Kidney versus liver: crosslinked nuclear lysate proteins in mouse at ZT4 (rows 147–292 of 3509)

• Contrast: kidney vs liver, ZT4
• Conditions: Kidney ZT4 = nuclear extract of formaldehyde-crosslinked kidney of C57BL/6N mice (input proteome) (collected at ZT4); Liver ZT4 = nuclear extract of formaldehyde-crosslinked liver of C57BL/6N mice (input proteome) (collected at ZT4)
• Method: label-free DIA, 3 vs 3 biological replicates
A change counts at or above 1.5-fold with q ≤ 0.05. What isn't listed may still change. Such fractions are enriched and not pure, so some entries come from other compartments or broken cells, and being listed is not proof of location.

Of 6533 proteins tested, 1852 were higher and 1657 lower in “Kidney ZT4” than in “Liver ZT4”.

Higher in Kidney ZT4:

| gene | name | fold |
| --- | --- | --- |
| Ca1 | Carbonic anhydrase 1 | 19-fold |
| Cyp4b1 | Cytochrome P450 4B1 | 18-fold |
| Acy3 | N-acyl-aromatic-L-amino acid amidohydrolase (carboxylate-forming) | 17-fold |
| Ak1 | Adenylate kinase isoenzyme 1 | 17-fold |
| Gyg1 | Glycogenin-1 | 17-fold |
| Atp6v1g1 | V-type proton ATPase subunit G 1 | 16-fold |
| Tes | Testin | 16-fold |
| Atp6v1e1 | V-type proton ATPase subunit E 1 | 16-fold |
| Nudt19 | Acyl-coenzyme A diphosphatase NUDT19 | 15-fold |
| Pth1r | Parathyroid hormone/parathyroid hormone-related peptide receptor | 15-fold |
| Phgdh | D-3-phosphoglycerate dehydrogenase | 14-fold |
| Bdh2 | Dehydrogenase/reductase SDR family member 6 | 14-fold |
| Fhl3 | Four and a half LIM domains protein 3 | 14-fold |
| S100a6 | Protein S100-A6 | 14-fold |
| Ppic | Peptidyl-prolyl cis-trans isomerase C | 14-fold |
| Sdc4 | Syndecan-4 | 13-fold |
| Myl6b | Myosin light chain 6B | 13-fold |
| Nid2 | Nidogen-2 | 13-fold |
| Aadat | Kynurenine/alpha-aminoadipate aminotransferase, mitochondrial | 13-fold |
| Arhgdia | Rho GDP-dissociation inhibitor 1 | 13-fold |
| Atp6v1a | V-type proton ATPase catalytic subunit A | 13-fold |
| Cav1 | Caveolin-1 | 12-fold |
| Hscb | Iron-sulfur cluster co-chaperone protein HscB | 12-fold |
| Cavin1 | Caveolae-associated protein 1 | 12-fold |
| Myh11 | Myosin-11 | 12-fold |
| Hmgn3 | High mobility group nucleosome-binding domain-containing protein 3 | 12-fold |
| Napsa | Napsin-A | 12-fold |
| Ehd2 | EH domain-containing protein 2 | 12-fold |
| Psph | Phosphoserine phosphatase | 12-fold |
| Nid1 | Nidogen-1 | 12-fold |
| App | Amyloid-beta precursor protein | 12-fold |
| Slc3a2 | Amino acid transporter heavy chain SLC3A2 | 12-fold |
| Plpp1 | Phospholipid phosphatase 1 | 11-fold |
| Hao2 | 2-Hydroxyacid oxidase 2 | 11-fold |
| Atpif1 | Isoform of O35143, ATP synthase F1 subunit epsilon | 11-fold |
| Susd2 | Sushi domain-containing protein 2 | 11-fold |
| Apoc3 | Apolipoprotein C-III | 11-fold |

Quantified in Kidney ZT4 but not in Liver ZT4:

| gene name | name | replicates detected |
| --- | --- | --- |
| Sfrp1 | Secreted frizzled-related protein 1 | 3/3 |
| Nebl | LIM zinc-binding domain-containing Nebulette | 3/3 |
| Saa1 | Serum amyloid A-1 protein | 3/3 |
| Ly6c1 | Lymphocyte antigen 6C1 | 3/3 |
| Ca4 | Carbonic anhydrase 4 | 3/3 |
| Mfge8 | Lactadherin | 3/3 |
| Cav2 | Caveolin-2 | 3/3 |
| Cgref1 | Cell growth regulator with EF hand domain protein 1 | 3/3 |
| Umod | Uromodulin | 3/3 |
| Sh3bgrl3 | SH3 domain-binding glutamic acid-rich-like protein 3 | 3/3 |
| Aspn | Asporin | 3/3 |
| Rab11fip3 | Rab11 family-interacting protein 3 | 3/3 |
| Slc12a3 | Solute carrier family 12 member 3 | 3/3 |
| Ntn4 | Netrin-4 | 3/3 |
| Muc1 | Mucin-1 | 3/3 |
| Emx1 | Homeobox protein EMX1 | 3/3 |
| Pax8 | Paired box protein Pax-8 | 3/3 |
| Aqp4 | Aquaporin-4 | 3/3 |
| Efhd1 | EF-hand domain-containing protein D1 | 3/3 |
| Asb9 | Ankyrin repeat and SOCS box protein 9 | 3/3 |
| Lrrc1 | Leucine-rich repeat-containing protein 1 | 3/3 |
| Prr15l | Proline-rich protein 15-like protein | 3/3 |
| Pak1 | Serine/threonine-protein kinase PAK 1 | 3/3 |
| Ush1c | Harmonin | 3/3 |
| Pfn2 | Profilin-2 | 3/3 |
| Mbp | Myelin basic protein | 3/3 |
| Ddx28 | Probable ATP-dependent RNA helicase DDX28 | 3/3 |
| Nat8 | N-acetyltransferase 8 | 3/3 |
| Cdh11 | Cadherin-11 | 3/3 |
| Pvalb | Parvalbumin alpha | 3/3 |
| Sostdc1 | Sclerostin domain-containing protein 1 | 3/3 |
| Misp | Mitotic interactor and substrate of PLK1 | 3/3 |
| Fam151a | Protein FAM151A | 3/3 |
| Thsd7a | Thrombospondin type-1 domain-containing protein 7A | 3/3 |
| Cd151 | CD151 antigen | 3/3 |
| Gltp | Glycolipid transfer protein | 3/3 |

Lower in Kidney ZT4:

| gene name | name | fold |
| --- | --- | --- |
| Ttpa | Alpha-tocopherol transfer protein | 28-fold |
| Etnppl | Ethanolamine-phosphate phospho-lyase | 27-fold |
| Hpd | 4-hydroxyphenylpyruvate dioxygenase | 26-fold |
| Cyp2f2 | Cytochrome P450 2F2 | 25-fold |
| Rmdn2 | Regulator of microtubule dynamics protein 2 | 23-fold |
| Amdhd1 | Probable imidazolonepropionase | 22-fold |
| Uroc1 | Urocanate hydratase | 22-fold |
| Hpgd | 15-hydroxyprostaglandin dehydrogenase [NAD(+)] | 22-fold |
| Iigp1 | Interferon-inducible GTPase 1 | 22-fold |
| Fmo5 | Flavin-containing monooxygenase 5 | 21-fold |
| Cyp2e1 | Cytochrome P450 2E1 | 21-fold |
| Dhcr7 | 7-dehydrocholesterol reductase | 21-fold |
| Gjb1 | Gap junction beta-1 protein | 21-fold |
| Ces1 | Liver carboxylesterase 1 | 20-fold |
| Mttp | Microsomal triglyceride transfer protein large subunit | 20-fold |
| Steap4 | Metalloreductase STEAP4 | 20-fold |
| Gm4952 | Glycine N-acyltransferase-like protein | 20-fold |
| Slc38a3 | Sodium-coupled neutral amino acid transporter 3 | 19-fold |
| Ggcx | Vitamin K-dependent gamma-carboxylase | 19-fold |
| Sc5d | Lathosterol oxidase | 19-fold |
| Fads1 | Acyl-CoA (8-3)-desaturase | 19-fold |
| Akr1c13 | Aldo-keto reductase family 1 member C13 | 18-fold |
| Lgals9 | Galectin-9 | 18-fold |
| Pon1 | Serum paraoxonase/arylesterase 1 | 17-fold |
| Pklr | Pyruvate kinase PKLR | 17-fold |
| Cebpa | CCAAT/enhancer-binding protein alpha | 17-fold |
| Akr1c6 | Estradiol 17 beta-dehydrogenase 5 | 17-fold |
| Agl | Glycogen debranching enzyme | 17-fold |
| Gstm6 | Glutathione S-transferase Mu 6 | 16-fold |
| Cyp2d22 | Cytochrome P450 | 16-fold |
| Gpt | Alanine aminotransferase 1 | 16-fold |
| Gne | Bifunctional UDP-N-acetylglucosamine 2-epimerase/N-acetylmannosamine kinase | 15-fold |
| Cyp2d26 | Cytochrome P450 2D26 | 15-fold |
| Ugt2b17 | UDP-glucuronosyltransferase 2B17 | 15-fold |
| Pdia5 | Protein disulfide-isomerase A5 | 15-fold |
| Acat3 | Acetyl-Coenzyme A acetyltransferase 3 | 15-fold |
| Fdps | Farnesyl pyrophosphate synthase | 15-fold |

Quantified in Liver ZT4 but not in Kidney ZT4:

| symbol | protein name | replicates detected |
| --- | --- | --- |
| Sult3a1 | Amine sulfotransferase | 3/3 |
| Trim34a | E3 ubiquitin-protein ligase TRIM34A | 3/3 |
| Nags | N-acetylglutamate synthase, mitochondrial | 3/3 |
| Ugt2b35 | UDP-glucuronosyltransferase | 3/3 |
| Abcg8 | ATP-binding cassette sub-family G member 8 | 3/3 |
| Cyp2b13 | Cytochrome P450 | 3/3 |
| Csrp3 | Cysteine and glycine-rich protein 3 | 3/3 |
| Cyp39a1 | 24-hydroxycholesterol 7-alpha-hydroxylase | 3/3 |
| Ces2a | Pyrethroid hydrolase Ces2a | 3/3 |
| Slc22a19 | Solute carrier family 22 member 19 | 3/3 |
| Clec4g | C-type lectin domain family 4 member G | 3/3 |
| Trim14 | Tripartite motif-containing protein 14 | 3/3 |
| Gstp3 | Glutathione S-transferase | 3/3 |
| Dennd4a | DENN/MADD domain containing 4A | 3/3 |
| Oasl1 | 2'-5'-oligoadenylate synthase-like protein 1 | 3/3 |
| Fabp2 | Fatty acid-binding protein, intestinal | 3/3 |
| Gm4756 | Predicted gene 4756 | 3/3 |
| Rtp4 | Receptor-transporting protein 4 | 3/3 |
| Slco1a4 | Solute carrier organic anion transporter family member 1A4 | 3/3 |
| Ugt1a6b | UDP-glucuronosyltransferase | 3/3 |
| Foxa1 | Hepatocyte nuclear factor 3-alpha | 3/3 |
| Nckap1l | Nck-associated protein 1-like | 3/3 |
| Ugt2b37 | Isoform of P17717, UDP-glucuronosyltransferase | 3/3 |
| Dsc2 | Desmocollin-2 | 3/3 |
| Pla2g12b | Group XIIB secretory phospholipase A2-like protein | 3/3 |
| Etnk2 | Ethanolamine kinase 2 | 3/3 |
| Aox1 | Aldehyde oxidase 1 | 3/3 |
| Adck5 | Uncharacterized aarF domain-containing protein kinase 5 | 3/3 |
| Shroom1 | Protein Shroom1 | 3/3 |
| Dbp | D site-binding protein | 3/3 |
| Iigp1c | Interferon-gamma-inducible GTPase Ifgga2 protein | 3/3 |
| Scarb1 | Scavenger receptor class B member 1 | 3/3 |
| Ces3b | Carboxylesterase 3B | 3/3 |
| Tlcd2 | TLC domain-containing protein 2 | 3/3 |
| Plin5 | Perilipin-5 | 3/3 |
| Parp14 | Protein mono-ADP-ribosyltransferase PARP14 | 3/3 |